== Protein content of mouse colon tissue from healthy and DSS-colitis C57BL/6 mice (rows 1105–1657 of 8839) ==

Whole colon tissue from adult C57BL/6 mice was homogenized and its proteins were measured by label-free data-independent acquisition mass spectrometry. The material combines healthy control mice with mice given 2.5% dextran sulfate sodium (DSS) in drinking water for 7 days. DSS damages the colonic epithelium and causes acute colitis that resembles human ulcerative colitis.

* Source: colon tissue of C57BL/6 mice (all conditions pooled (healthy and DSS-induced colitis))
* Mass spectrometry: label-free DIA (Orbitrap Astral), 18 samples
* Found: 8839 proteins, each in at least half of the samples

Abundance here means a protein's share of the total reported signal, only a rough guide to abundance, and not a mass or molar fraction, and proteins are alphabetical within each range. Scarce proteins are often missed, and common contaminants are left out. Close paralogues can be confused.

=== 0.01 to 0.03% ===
* Aars1 – Alanine--tRNA ligase, cytoplasmic
* Abce1 – ATP-binding cassette sub-family E member 1
* Abcf1 – ATP-binding cassette sub-family F member 1
* Acaa1a – 3-ketoacyl-CoA thiolase A, peroxisomal
* Acad9 – Complex I assembly factor ACAD9, mitochondrial
* Acadsb – Short/branched chain specific acyl-CoA dehydrogenase, mitochondrial
* Acot13 – Acyl-coenzyme A thioesterase 13
* Acot7 – Cytosolic acyl coenzyme A thioester hydrolase
* Acot9 – Acyl-coenzyme A thioesterase 9, mitochondrial
* Acsm3 – Acyl-coenzyme A synthetase ACSM3, mitochondrial
* Acta1 – Actin, alpha skeletal muscle
* Actg2 – Actin, gamma-enteric smooth muscle
* Acy1 – Aminoacylase-1
* Adam10 – Disintegrin and metalloproteinase domain-containing protein 10
* Add1 – Alpha-adducin
* Ahcyl2 – Putative adenosylhomocysteinase 3
* Ak1 – Adenylate kinase isoenzyme 1
* Akr1e2 – 1,5-anhydro-D-fructose reductase
* Akr7a2 – Aflatoxin B1 aldehyde reductase member 2
* Alad – Delta-aminolevulinic acid dehydratase
* Aldh16a1 – Aldehyde dehydrogenase family 16 member A1
* Aldh1a7 – Aldehyde dehydrogenase, cytosolic 1
* Aldh1l1 – Cytosolic 10-formyltetrahydrofolate dehydrogenase
* Aldh3a2 – Aldehyde dehydrogenase family 3 member A2
* Aldh6a1 – Methylmalonate-semialdehyde/malonate-semialdehyde dehydrogenase [acylating], mitochondrial
* Alg11 – GDP-Man:Man(3)GlcNAc(2)-PP-Dol alpha-1,2-mannosyltransferase
* Alyref – THO complex subunit 4
* Alyref2 – Aly/REF export factor 2
* Anp32e – Acidic leucine-rich nuclear phosphoprotein 32 family member E
* Ap1m1 – AP-1 complex subunit mu-1
* Ap1m2 – AP-1 complex subunit mu-2
* Ap2a2 – AP-2 complex subunit alpha-2
* Ap2s1 – AP-2 complex subunit sigma
* Apeh – Acylamino-acid-releasing enzyme
* Apex1 – DNA repair nuclease/redox regulator APEX1
* Api5 – Apoptosis inhibitor 5
* Apmap – Adipocyte plasma membrane-associated protein
* Apoa4 – Apolipoprotein A-IV
* Apoo – MICOS complex subunit Mic26
* Apool – MICOS complex subunit Mic27
* Arf6 – ADP-ribosylation factor 6
* Arl6ip5 – PRA1 family protein 3
* Arl8b – ADP-ribosylation factor-like protein 8B
* Arpc5l – Actin-related protein 2/3 complex subunit 5-like protein
* Arpin – Arpin
* As3mt – Arsenite methyltransferase
* Asah1 – Acid ceramidase
* Asph – Aspartyl/asparaginyl beta-hydroxylase
* Atad1 – Outer mitochondrial transmembrane helix translocase
* Atl3 – Atlastin-3
* Atm – Serine-protein kinase ATM
* Atp2b4 – Plasma membrane calcium-transporting ATPase 4
* Atp6v0d1 – V-type proton ATPase subunit d 1
* Atp6v1b1 – V-type proton ATPase subunit B, kidney isoform
* Atp6v1b2 – V-type proton ATPase subunit B, brain isoform
* Atp6v1e1 – V-type proton ATPase subunit E 1
* Atp6v1g1 – V-type proton ATPase subunit G 1
* B3gnt7 – UDP-GlcNAc:betaGal beta-1,3-N-acetylglucosaminyltransferase 7
* Bag3 – BAG family molecular chaperone regulator 3
* Bak1 – Bcl-2 homologous antagonist/killer
* Banf1 – Barrier-to-autointegration factor
* Basp1 – Brain acid soluble protein 1
* Bcam – Basal cell adhesion molecule
* Bcap31 – B-cell receptor-associated protein 31
* Bcat2 – Branched-chain-amino-acid aminotransferase, mitochondrial
* Blmh – Bleomycin hydrolase
* Blvra – Biliverdin reductase A
* Blvrb – Flavin reductase (NADPH)
* Bzw1 – eIF5-mimic protein 2
* Bzw2 – eIF5-mimic protein 1
* Cacybp – Calcyclin-binding protein
* Cad – Multifunctional protein CAD
* Calhm2 – Calcium homeostasis modulator protein 2
* Camk2b – Calcium/calmodulin-dependent protein kinase type II subunit beta
* Camk2d – Calcium/calmodulin-dependent protein kinase type II subunit delta
* Capn1 – Calpain-1 catalytic subunit
* Caprin1 – Caprin-1
* Cat – Catalase
* Cd2ap – CD2-associated protein
* Cd38 – ADP-ribosyl cyclase/cyclic ADP-ribose hydrolase 1
* Cd47 – Leukocyte surface antigen CD47
* Cdc37 – Hsp90 co-chaperone Cdc37
* Cdc42bpb – Serine/threonine-protein kinase MRCK beta
* Cdh1 – Cadherin-1
* Cdk16 – Cyclin-dependent kinase 16
* Cenpv – Centromere protein V
* Ces1f – Carboxylesterase 1F
* Ces2e – Pyrethroid hydrolase Ces2e
* Chdh – Choline dehydrogenase, mitochondrial
* Chek1 – Serine/threonine-protein kinase Chk1
* Chmp3 – Charged multivesicular body protein 3
* Cisd2 – CDGSH iron-sulfur domain-containing protein 2
* Clca4a – Calcium-activated chloride channel regulator 4A
* Clint1 – Clathrin interactor 1
* Clpp – ATP-dependent Clp protease proteolytic subunit, mitochondrial
* Cnbp – CCHC-type zinc finger nucleic acid binding protein
* Cnn3 – Calponin-3
* Col4a2 – Collagen alpha-2(IV) chain
* Comt – Catechol O-methyltransferase
* Cops3 – COP9 signalosome complex subunit 3
* Cops5 – COP9 signalosome complex subunit 5
* Cpne1 – Copine-1
* Cpne8 – Copine-8
* Cpt1a – Carnitine O-palmitoyltransferase 1, liver isoform
* Cpt2 – Carnitine O-palmitoyltransferase 2, mitochondrial
* Crk – Adapter molecule crk
* Csad – Cysteine sulfinic acid decarboxylase
* Csnk1a1 – Casein kinase I isoform alpha
* Cspg4 – Chondroitin sulfate proteoglycan 4
* Ctbp1 – C-terminal-binding protein 1
* Cth – Cystathionine gamma-lyase
* Ctss – Cathepsin S
* Cyfip1 – Cytoplasmic FMR1-interacting protein 1
* Cyrib – CYFIP-related Rac1 interactor B
* Dag1 – Dystroglycan 1
* Dcps – m7GpppX diphosphatase
* Dctn1 – Dynactin subunit 1
* Dctn2 – Dynactin subunit 2
* Ddah2 – Putative hydrolase DDAH2
* Ddx17 – Probable ATP-dependent RNA helicase DDX17
* Ddx19a – ATP-dependent RNA helicase DDX19A
* Ddx39a – ATP-dependent RNA helicase DDX39A
* Dek – Protein DEK
* Dglucy – D-glutamate cyclase, mitochondrial
* Dhfr – Dihydrofolate reductase
* Dhrs1 – Dehydrogenase/reductase SDR family member 1
* Dhrs4 – Dehydrogenase/reductase SDR family member 4
* Dnajb11 – DnaJ homolog subfamily B member 11
* Dnajc8 – DnaJ homolog subfamily C member 8
* Dnm1l – Dynamin-1-like protein
* Dnm3 – Dynamin-3
* Dock10 – Dedicator of cytokinesis protein 10
* Dpm1 – Dolichol-phosphate mannosyltransferase subunit 1
* Dsg2 – Desmoglein-2
* Dsp – Desmoplakin
* Dusp3 – Dual specificity protein phosphatase 3
* Dym – Dymeclin
* Dync1i2 – Cytoplasmic dynein 1 intermediate chain 2
* Dynll1 – Dynein light chain 1, cytoplasmic
* Dynll2 – Dynein light chain 2, cytoplasmic
* Dynlrb1 – Dynein light chain roadblock-type 1
* Edf1 – Endothelial differentiation-related factor 1
* Ehd1 – EH domain-containing protein 1
* Ehd3 – EH domain-containing protein 3
* Eif1 – Eukaryotic translation initiation factor 1
* Eif1ax – Eukaryotic translation initiation factor 1A, X-chromosomal
* Eif2a – Eukaryotic translation initiation factor 2A
* Eif2s2 – Eukaryotic translation initiation factor 2 subunit 2
* Eif3f – Eukaryotic translation initiation factor 3 subunit F
* Eif3j1 – Eukaryotic translation initiation factor 3 subunit J-A
* Eif3k – Eukaryotic translation initiation factor 3 subunit K
* Eif4e – Eukaryotic translation initiation factor 4E
* Eif4g2 – Eukaryotic translation initiation factor 4 gamma 2
* Eif5 – Eukaryotic translation initiation factor 5
* Eif5b – Eukaryotic translation initiation factor 5B
* Eloc – Elongin-C
* Emc7 – Endoplasmic reticulum membrane protein complex subunit 7
* Eml1 – Echinoderm microtubule-associated protein-like 1
* Eml2 – Echinoderm microtubule-associated protein-like 2
* Endod1 – Endonuclease domain-containing 1 protein
* Epb41l2 – Band 4.1-like protein 2
* Epx – Eosinophil peroxidase
* Erap1 – Endoplasmic reticulum aminopeptidase 1
* Erp44 – Endoplasmic reticulum resident protein 44
* Etfdh – Electron transfer flavoprotein-ubiquinone oxidoreductase, mitochondrial
* F13a1 – Coagulation factor XIII A chain
* Fabp2 – Fatty acid-binding protein, intestinal
* Fabp5 – Fatty acid-binding protein 5
* FAM120A – Constitutive coactivator of PPAR-gamma-like protein 1
* Fam3b – Protein FAM3B
* Farsb – Phenylalanine--tRNA ligase beta subunit
* Fbl – rRNA 2'-O-methyltransferase fibrillarin
* Fbn1 – Fibrillin-1
* Fcgr2 – Low affinity immunoglobulin gamma Fc region receptor II
* Fgg – Fibrinogen gamma chain
* Fis1 – Mitochondrial fission 1 protein
* Fkbp11 – Peptidyl-prolyl cis-trans isomerase FKBP11
* Fkbp3 – Peptidyl-prolyl cis-trans isomerase FKBP3
* Fkbp5 – Peptidyl-prolyl cis-trans isomerase FKBP5
* Flot1 – Flotillin-1
* Fmo2 – Dimethylaniline monooxygenase [N-oxide-forming] 2
* Fubp1 – Far upstream element-binding protein 1
* Fuca1 – Tissue alpha-L-fucosidase
* Fxr1 – RNA-binding protein FXR1
* G3bp1 – Ras GTPase-activating protein-binding protein 1
* Galk1 – Galactokinase
* Galnt12 – Polypeptide N-acetylgalactosaminyltransferase 12
* Galnt4 – Polypeptide N-acetylgalactosaminyltransferase 4
* Gap43 – Neuromodulin
* Gc – Vitamin D-binding protein
* Gcg – Pro-glucagon
* Gdpd1 – Lysophospholipase D GDPD1
* Get3 – ATPase GET3
* Glg1 – Golgi apparatus protein 1
* Gls – Glutaminase kidney isoform, mitochondrial
* Gltp – Glycolipid transfer protein
* Gmppa – Mannose-1-phosphate guanylyltransferase regulatory subunit alpha
* Gpd2 – Glycerol-3-phosphate dehydrogenase, mitochondrial
* Gps1 – COP9 signalosome complex subunit 1
* Gpx4 – Phospholipid hydroperoxide glutathione peroxidase GPX4
* Grb2 – Growth factor receptor-bound protein 2
* Gsdmc2 – Gasdermin-C2
* Gspt1 – Eukaryotic peptide chain release factor GTP-binding subunit ERF3A
* Gsta4 – Glutathione S-transferase A4
* Gstt1 – Glutathione S-transferase theta-1
* Gstt2 – Glutathione S-transferase theta-2
* Gstt3 – Glutathione S-transferase theta-3
* Gstz1 – Maleylacetoacetate isomerase
* H2-Ab1 – H-2 class II histocompatibility antigen, A beta chain
* H2-T23 – H-2 class I histocompatibility antigen, D-37 alpha chain
* H2ac21 – Histone H2A type 2-B
* Hacd3 – Very-long-chain (3R)-3-hydroxyacyl-CoA dehydratase 3
* Hcfc1 – Host cell factor 1
* Hexa – Beta-hexosaminidase subunit alpha
* Hibadh – 3-hydroxyisobutyrate dehydrogenase, mitochondrial
* Hibch – 3-hydroxyisobutyryl-CoA hydrolase, mitochondrial
* Hid1 – Protein HID1
* Hint2 – Adenosine 5'-monophosphoramidase HINT2
* Hmga1 – High mobility group protein HMG-I/HMG-Y
* Hmgb3 – High mobility group protein B3
* Hmgcl – Hydroxymethylglutaryl-CoA lyase, mitochondrial
* Hmgcs1 – Hydroxymethylglutaryl-CoA synthase, cytoplasmic
* Hpcal1 – Hippocalcin-like protein 1
* Hsd17b11 – Estradiol 17-beta-dehydrogenase 11
* Hsd17b13 – 17-beta-hydroxysteroid dehydrogenase 13
* Hsd17b2 – Estradiol 17-beta-dehydrogenase 2
* Iars2 – Isoleucine--tRNA ligase, mitochondrial
* Idi1 – Isopentenyl-diphosphate Delta-isomerase 1
* Ifi30 – Gamma-interferon-inducible lysosomal thiol reductase
* Ifi35 – Interferon-induced 35 kDa protein homolog
* Igf2r – Cation-independent mannose-6-phosphate receptor
* Iglc3 – Ig lambda-3 chain C region
* Igtp – Immunity-related GTPase family M protein 3
* Iigp1 – Interferon-inducible GTPase 1
* Ilf2 – Interleukin enhancer-binding factor 2
* Ilf3 – Interleukin enhancer-binding factor 3
* Impdh2 – Inosine-5'-monophosphate dehydrogenase 2
* Insl5 – Insulin-like peptide INSL5
* Ipo5 – Importin-5
* Ipo7 – Importin-7
* Isg15 – Ubiquitin-like protein ISG15
* Isoc1 – Isochorismatase domain-containing protein 1
* Isyna1 – Inositol-3-phosphate synthase 1
* Itpa – Inosine triphosphate pyrophosphatase
* Jup – Junction plakoglobin
* Kank2 – KN motif and ankyrin repeat domain-containing protein 2
* Kars1 – Lysine--tRNA ligase
* Kctd12 – BTB/POZ domain-containing protein KCTD12
* Kif5a – Kinesin heavy chain isoform 5A
* Lamp1 – Lysosome-associated membrane glycoprotein 1
* Lamtor3 – Ragulator complex protein LAMTOR3
* Lars1 – Leucine--tRNA ligase, cytoplasmic
* Ldah – Lipid droplet-associated hydrolase
* Lgals3bp – Galectin-3-binding protein
* Lgals9 – Galectin-9
* Lims1 – LIM and senescent cell antigen-like-containing domain protein 1
* Lonp1 – Lon protease homolog, mitochondrial
* Lrpprc – Leucine-rich PPR motif-containing protein, mitochondrial
* Lsm3 – U6 snRNA-associated Sm-like protein LSm3
* Ltbp4 – Latent-transforming growth factor beta-binding protein 4
* Ly6e – Lymphocyte antigen 6E
* Lypla2 – Acyl-protein thioesterase 2
* M6pr – Cation-dependent mannose-6-phosphate receptor
* Macf1 – Microtubule-actin cross-linking factor 1, isoforms 1/2/3/4
* Mal2 – Protein MAL2
* Man2a1 – Alpha-mannosidase 2
* Mapk13 – Mitogen-activated protein kinase 13
* Mapre2 – Microtubule-associated protein RP/EB family member 2
* Mars1 – Methionine--tRNA ligase, cytoplasmic
* Mat2b – Methionine adenosyltransferase 2 subunit beta
* Matr3 – Matrin-3
* Mbnl1 – Muscleblind-like protein 1
* Mcm3 – DNA replication licensing factor MCM3
* Mcm5 – DNA replication licensing factor MCM5
* Me1 – NADP-dependent malic enzyme
* Me2 – NAD-dependent malic enzyme, mitochondrial
* Mecr – Enoyl-[acyl-carrier-protein] reductase, mitochondrial
* Mesd – LRP chaperone MESD
* Metap2 – Methionine aminopeptidase 2
* Misp – Mitotic interactor and substrate of PLK1
* Mmut – Methylmalonyl-CoA mutase, mitochondrial
* Mob4 – MOB-like protein phocein
* Mpc2 – Mitochondrial pyruvate carrier 2
* Mpdu1 – Mannose-P-dolichol utilization defect 1 protein
* Mpst – 3-mercaptopyruvate sulfurtransferase
* Mrc1 – Macrophage mannose receptor 1
* Mrps25 – Small ribosomal subunit protein mS25
* Mrps31 – Small ribosomal subunit protein mS31
* Mta2 – Metastasis-associated protein MTA2
* Mtco1 – Cytochrome c oxidase subunit 1
* Mthfd1l – Monofunctional C1-tetrahydrofolate synthase, mitochondrial
* Mtx1 – Metaxin-1
* Mug1 – Murinoglobulin-1
* Mydgf – Myeloid-derived growth factor
* Myo6 – Unconventional myosin-VI
* Myo7b – Unconventional myosin-VIIb
* Mzb1 – Marginal zone B- and B1-cell-specific protein
* Naa15 – N-alpha-acetyltransferase 15, NatA auxiliary subunit
* Nap1l1 – Nucleosome assembly protein 1-like 1
* Napa – Alpha-soluble NSF attachment protein
* Nasp – Nuclear autoantigenic sperm protein
* Naxe – NAD(P)H-hydrate epimerase
* Ncbp1 – Nuclear cap-binding protein subunit 1
* Ncstn – Nicastrin
* Ndufa12 – NADH dehydrogenase [ubiquinone] 1 alpha subcomplex subunit 12
* Ndufa5 – NADH dehydrogenase [ubiquinone] 1 alpha subcomplex subunit 5
* Ndufab1 – Acyl carrier protein, mitochondrial
* Ndufb1 – NADH dehydrogenase [ubiquinone] 1 beta subcomplex subunit 1
* Ndufb11 – NADH dehydrogenase [ubiquinone] 1 beta subcomplex subunit 11, mitochondrial
* Ndufb6 – NADH dehydrogenase [ubiquinone] 1 beta subcomplex subunit 6
* Ndufb7 – NADH dehydrogenase [ubiquinone] 1 beta subcomplex subunit 7
* Ndufb9 – NADH dehydrogenase [ubiquinone] 1 beta subcomplex subunit 9
* Ndufc2 – NADH dehydrogenase [ubiquinone] 1 subunit C2
* Ndufs3 – NADH dehydrogenase [ubiquinone] iron-sulfur protein 3, mitochondrial
* Ndufs6 – NADH dehydrogenase [ubiquinone] iron-sulfur protein 6, mitochondrial
* Ndufs7 – NADH dehydrogenase [ubiquinone] iron-sulfur protein 7, mitochondrial
* Ndufv3 – NADH dehydrogenase [ubiquinone] flavoprotein 3, mitochondrial
* Nedd4l – E3 ubiquitin-protein ligase NEDD4-like
* Niban2 – Protein Niban 2
* Nipsnap2 – Protein NipSnap homolog 2
* Nmt1 – Glycylpeptide N-tetradecanoyltransferase 1
* Nomo1 – BOS complex subunit NOMO1
* Nop56 – Nucleolar protein 56
* Nop58 – Nucleolar protein 58
* Npepps – Puromycin-sensitive aminopeptidase
* Nqo1 – NAD(P)H dehydrogenase [quinone] 1
* Nras – GTPase NRas
* Nsf – Vesicle-fusing ATPase
* Numa1 – Nuclear mitotic apparatus protein 1
* Numb – Protein numb homolog
* Nup93 – Nuclear pore complex protein Nup93
* Nup98 – Nuclear pore complex protein Nup98-Nup96
* Nutf2 – Nuclear transport factor 2
* Ociad2 – OCIA domain-containing protein 2
* Opa1 – Dynamin-like GTPase OPA1, mitochondrial
* Osbp – Oxysterol-binding protein 1
* Otub1 – Ubiquitin thioesterase OTUB1
* Oxsr1 – Serine/threonine-protein kinase OSR1
* P01631 – Ig kappa chain V-II region 26-10
* P01786 – Ig heavy chain V region MOPC 47A
* Paics – Bifunctional phosphoribosylaminoimidazole carboxylase/phosphoribosylaminoimidazole succinocarboxamide synthetase
* Pak1 – Serine/threonine-protein kinase PAK 1
* Pak2 – Serine/threonine-protein kinase PAK 2
* Pam16 – Mitochondrial import inner membrane translocase subunit TIM16
* Papss1 – Bifunctional 3'-phosphoadenosine 5'-phosphosulfate synthase 1
* Pc – Pyruvate carboxylase, mitochondrial
* Pccb – Propionyl-CoA carboxylase beta chain, mitochondrial
* Pdcd10 – Programmed cell death protein 10
* Pdcd6 – Programmed cell death protein 6
* Pdlim4 – PDZ and LIM domain protein 4
* Pef1 – Peflin
* Pepd – Xaa-Pro dipeptidase
* Pfas – Phosphoribosylformylglycinamidine synthase
* Pfkl – ATP-dependent 6-phosphofructokinase, liver type
* Pgk2 – Phosphoglycerate kinase 2
* Pgm3 – Phosphoacetylglucosamine mutase
* Picalm – Phosphatidylinositol-binding clathrin assembly protein
* Pitpna – Phosphatidylinositol transfer protein alpha isoform
* Plbd1 – Phospholipase B-like 1
* Plekha6 – Pleckstrin homology domain-containing family A member 6
* Plgrkt – Plasminogen receptor (KT)
* Plp2 – Proteolipid protein 2
* Pmpca – Mitochondrial-processing peptidase subunit alpha
* Pmpcb – Mitochondrial-processing peptidase subunit beta
* Pnpt1 – Polyribonucleotide nucleotidyltransferase 1, mitochondrial
* Pof1b – Protein POF1B
* Polr2b – DNA-directed RNA polymerase II subunit RPB2
* Pon3 – Serum paraoxonase/lactonase 3
* Por – NADPH--cytochrome P450 reductase
* Ppm1g – Protein phosphatase 1G
* Ppp1ca – Serine/threonine-protein phosphatase PP1-alpha catalytic subunit
* Ppp1r12b – Protein phosphatase 1 regulatory subunit 12B
* Ppp1r12c – Protein phosphatase 1 regulatory subunit 12C
* Ppp1r2 – Protein phosphatase inhibitor 2
* Ppp1r7 – Protein phosphatase 1 regulatory subunit 7
* Ppp2cb – Serine/threonine-protein phosphatase 2A catalytic subunit beta isoform
* Ppp2r2a – Serine/threonine-protein phosphatase 2A 55 kDa regulatory subunit B alpha isoform
* Ppp3ca – Protein phosphatase 3 catalytic subunit alpha
* Ppp3cb – Serine/threonine-protein phosphatase 2B catalytic subunit beta isoform
* Ppp5c – Serine/threonine-protein phosphatase 5
* Ppt1 – Palmitoyl-protein thioesterase 1
* Preb – Guanine nucleotide-exchange factor SEC12
* Prg2 – Bone marrow proteoglycan
* Prkacb – cAMP-dependent protein kinase catalytic subunit beta
* Prkar2a – cAMP-dependent protein kinase type II-alpha regulatory subunit
* Prkcd – Protein kinase C delta type
* Prmt5 – Protein arginine N-methyltransferase 5
* Prpf8 – Pre-mRNA-processing-splicing factor 8
* Prps1 – Ribose-phosphate pyrophosphokinase 1
* Prrc1 – Protein PRRC1
* Psmb5 – Proteasome subunit beta type-5
* Psmb9 – Proteasome subunit beta type-9
* Psmc5 – 26S proteasome regulatory subunit 8
* Psmc6 – 26S proteasome regulatory subunit 10B
* Psmd1 – 26S proteasome non-ATPase regulatory subunit 1
* Psmd11 – 26S proteasome non-ATPase regulatory subunit 11
* Psmd5 – 26S proteasome non-ATPase regulatory subunit 5
* Psmd7 – 26S proteasome non-ATPase regulatory subunit 7
* Psmd8 – 26S proteasome non-ATPase regulatory subunit 8
* Psmd9 – 26S proteasome non-ATPase regulatory subunit 9
* Ptbp2 – Polypyrimidine tract-binding protein 2
* Ptbp3 – Polypyrimidine tract-binding protein 3
* Ptgfrn – Prostaglandin F2 receptor negative regulator
* Ptgr1 – Prostaglandin reductase 1
* Ptgr2 – Prostaglandin reductase 2
* Ptgr3 – Prostaglandin reductase-3
* Ptgs1 – Prostaglandin G/H synthase 1
* Ptp4a2 – Protein tyrosine phosphatase type IVA 2
* Ptpn6 – Tyrosine-protein phosphatase non-receptor type 6
* Pura – Transcriptional activator protein Pur-alpha
* Purb – Transcriptional regulator protein Pur-beta
* Pxdn – Peroxidasin homolog
* Q91V76 – Ester hydrolase C11orf54 homolog
* QNG1 – Queuosine 5'-phosphate N-glycosylase/hydrolase
* Rab10 – Ras-related protein Rab-10
* Rab21 – Ras-related protein Rab-21
* Rab25 – Ras-related protein Rab-25
* Rab5b – Ras-related protein Rab-5B
* Rabac1 – Prenylated Rab acceptor protein 1
* Rac2 – Ras-related C3 botulinum toxin substrate 2
* Rala – Ras-related protein Ral-A
* Rangap1 – Ran GTPase-activating protein 1
* Rap1gds1 – Rap1 GTPase-GDP dissociation stimulator 1
* Rbm39 – RNA-binding protein 39
* Rbm8a – RNA-binding protein 8A
* Rbx1 – E3 ubiquitin-protein ligase RBX1
* Rcc2 – Protein RCC2
* Rel – Proto-oncogene c-Rel
* Rer1 – Protein RER1
* Rexo2 – Oligoribonuclease, mitochondrial
* Rfc2 – Replication factor C subunit 2
* Rfk – Riboflavin kinase
* Rgp1 – RAB6A-GEF complex partner protein 2
* Rnps1 – RNA-binding protein with serine-rich domain 1
* Rpl22l1 – Ribosomal protein eL22-like 1
* Rps29 – Small ribosomal subunit protein uS14
* Rtn3 – Reticulon-3
* Ruvbl2 – RuvB-like 2
* S100a13 – Protein S100-A13
* S100a14 – Protein S100-A14
* S100a16 – Protein S100-A16
* S100a4 – Protein S100-A4
* Sacm1l – Phosphatidylinositol-3-phosphatase SAC1
* Sae1 – SUMO-activating enzyme subunit 1
* Safb2 – Scaffold attachment factor B2
* Sap18 – Histone deacetylase complex subunit SAP18
* Sbds – Ribosome maturation protein SBDS
* Scarb2 – Lysosome membrane protein 2
* Scfd1 – Sec1 family domain-containing protein 1
* Scin – Scinderin
* Sdf2l1 – Stromal cell-derived factor 2-like protein 1
* Sdhd – Succinate dehydrogenase [ubiquinone] cytochrome b small subunit, mitochondrial
* Sec22b – Vesicle-trafficking protein SEC22b
* Sec23a – Protein transport protein Sec23A
* Sec23b – Protein transport protein Sec23B
* Sepsecs – O-phosphoseryl-tRNA(Sec) selenium transferase
* Septin11 – Septin-11
* Septin9 – Septin-9
* Serpina3k – Serine protease inhibitor A3K
* Serpinc1 – Antithrombin-III
* Sf3a1 – Splicing factor 3A subunit 1
* Sf3b1 – Splicing factor 3B subunit 1
* Sfxn3 – Sideroflexin-3
* Sgta – Small glutamine-rich tetratricopeptide repeat-containing protein alpha
* Skp1 – S-phase kinase-associated protein 1
* Slc25a1 – Tricarboxylate transport protein, mitochondrial
* Slc25a13 – Electrogenic aspartate/glutamate antiporter SLC25A13, mitochondrial
* Slc25a20 – Mitochondrial carnitine/acylcarnitine carrier protein
* Slc30a7 – Zinc transporter 7
* Slc35c1 – GDP-fucose transporter 1
* Slc8a2 – Sodium/calcium exchanger 2
* Smarcc1 – SWI/SNF complex subunit SMARCC1
* Smpdl3a – Cyclic GMP-AMP phosphodiesterase SMPDL3A
* Snrnp70 – U1 small nuclear ribonucleoprotein 70 kDa
* Snrpa – U1 small nuclear ribonucleoprotein A
* Snrpe – Small nuclear ribonucleoprotein E
* Snrpf – Small nuclear ribonucleoprotein F
* Snx5 – Sorting nexin-5
* Spcs1 – Signal peptidase complex subunit 1
* Sptlc2 – Serine palmitoyltransferase 2
* Srp54 – Signal recognition particle subunit SRP54
* Srp68 – Signal recognition particle subunit SRP68
* Srrt – Serrate RNA effector molecule homolog
* Srsf6 – Serine/arginine-rich splicing factor 6
* Ssb – Lupus La protein homolog
* Stat3 – Signal transducer and activator of transcription 3
* Stim1 – Stromal interaction molecule 1
* Stk24 – Serine/threonine-protein kinase 24
* Strap – Serine-threonine kinase receptor-associated protein
* Stx7 – Syntaxin-7
* Sugt1 – Protein SGT1 homolog
* Sult1b1 – Sulfotransferase 1B1
* Svil – Supervillin
* Synpo2 – Synaptopodin-2
* Tap1 – Antigen peptide transporter 1
* Tax1bp3 – Tax1-binding protein 3
* Tbca – Tubulin-specific chaperone A
* Tbcb – Tubulin-folding cofactor B
* Tcea1 – Transcription elongation factor A protein 1
* Tes – Testin
* Tff3 – Trefoil factor 3
* Tgoln1 – Trans-Golgi network integral membrane protein 1
* Timm50 – Mitochondrial import inner membrane translocase subunit TIM50
* Timm8a1 – Mitochondrial import inner membrane translocase subunit Tim8 A
* Tjp1 – Tight junction protein 1
* Tjp2 – Tight junction protein 2
* Tmco1 – Calcium load-activated calcium channel
* Tmed2 – Transmembrane emp24 domain-containing protein 2
* Tmed5 – Transmembrane emp24 domain-containing protein 5
* Tmem167a – Protein kish-A
* Tmem256 – Transmembrane protein 256
* Tmem30b – Cell cycle control protein 50B
* Tmem33 – Transmembrane protein 33
* Tmem43 – Transmembrane protein 43
* Tmod3 – Tropomodulin-3
* Tmt1b – Thiol S-methyltransferase TMT1B
* Tmx1 – Thioredoxin-related transmembrane protein 1
* Tomm20 – Mitochondrial import receptor subunit TOM20 homolog
* Tomm40 – Mitochondrial import receptor subunit TOM40 homolog
* Tomm70 – Mitochondrial import receptor subunit TOM70
* Top2b – DNA topoisomerase 2-beta
* Tpd52l2 – Tumor protein D54
* Tpp1 – Tripeptidyl-peptidase 1
* Tpp2 – Tripeptidyl-peptidase 2
* Tra2b – Transformer-2 protein homolog beta
* Trappc3 – Trafficking protein particle complex subunit 3
* Trim28 – Transcription intermediary factor 1-beta
* Tsc22d1 – TSC22 domain family protein 1
* Tsn – Translin
* Tubb4a – Tubulin beta-4A chain
* Txndc12 – Thioredoxin domain-containing protein 12
* U2af1 – Splicing factor U2AF 35 kDa subunit
* Uap1l1 – UDP-N-acetylhexosamine pyrophosphorylase-like protein 1
* Ube2a – Ubiquitin-conjugating enzyme E2 A
* Ube2i – SUMO-conjugating enzyme UBC9
* Ube2z – Ubiquitin-conjugating enzyme E2 Z
* Uchl1 – Ubiquitin carboxyl-terminal hydrolase isozyme L1
* Ufm1 – Ubiquitin-fold modifier 1
* Upf1 – Regulator of nonsense transcripts 1
* Upf2 – Regulator of nonsense transcripts 2
* Uso1 – General vesicular transport factor p115
* Usp14 – Ubiquitin carboxyl-terminal hydrolase 14
* Vamp2 – Vesicle-associated membrane protein 2
* Vapb – Vesicle-associated membrane protein-associated protein B
* Vps25 – Vacuolar protein-sorting-associated protein 25
* Vps29 – Vacuolar protein sorting-associated protein 29
* Wasf2 – Actin-binding protein WASF2
* Xpnpep1 – Xaa-Pro aminopeptidase 1
* Xpo1 – Exportin-1
* Ybx3 – Y-box-binding protein 3
* Yeats2 – YEATS domain-containing protein 2
* Yes1 – Tyrosine-protein kinase Yes
* Ykt6 – Synaptobrevin homolog YKT6